## DUF3810 domain-containing protein (C23H3.2), Caenorhabditis elegans

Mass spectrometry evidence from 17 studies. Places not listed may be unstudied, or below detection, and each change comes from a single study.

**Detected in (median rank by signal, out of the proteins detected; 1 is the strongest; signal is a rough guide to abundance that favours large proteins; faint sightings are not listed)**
- adult worm [no. 600 of 2100 (1 study)]
- whole animal [no. 1400 of 5500 (2 studies, 1200 to 1700)]
- whole body [no. 1400 of 5100 (4 studies, 1200 to 2100)]
- young adult [no. 1700 of 5400 (1 study)]
- whole organism [no. 1600 of 4800 (4 studies, 1100 to 2000)]
- larva [no. 2100 of 3300 (1 study)]

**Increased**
- insoluble protein aggregates from Caenorhabditis elegans | day 6 vs day 0, wild type | 1.9× (n=3)

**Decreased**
- whole L1 larvae of Caenorhabditis elegans (wild type N2) | UV-B (60 mJ/cm2, 6 h) vs mock treatment | 2.1× (n=5)
- whole L1 larvae of Caenorhabditis elegans lin-52(n771) mutants | UV-B (60 mJ/cm2, 6 h) vs mock treatment | 2.1× (n=5)
- soluble fraction of lysate from non-synchronized hsp-17 deletion Caenorhabditis elegans heated at 37 °C | added Sip1 vs no added chaperone | 2.2× (n=4)
- whole adult C. elegans worms | day 5 vs day 1 of adulthood, wild type | 2.2× (n=4)

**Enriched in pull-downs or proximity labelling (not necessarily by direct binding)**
- streptavidin pull-downs of biotinylated proteins from whole L4/young adult Caenorhabditis elegans MP3 strain | SUTU-7::TurboID pull-down vs SEC-61.B TurboID control | 6.5× (n=3)
- streptavidin pull-downs of biotinylated proteins from whole L4/young adult Caenorhabditis elegans MP3 strain | SUTU-7::TurboID pull-down in maco-1 mutant vs SEC-61.B TurboID control | 7.9× (n=3)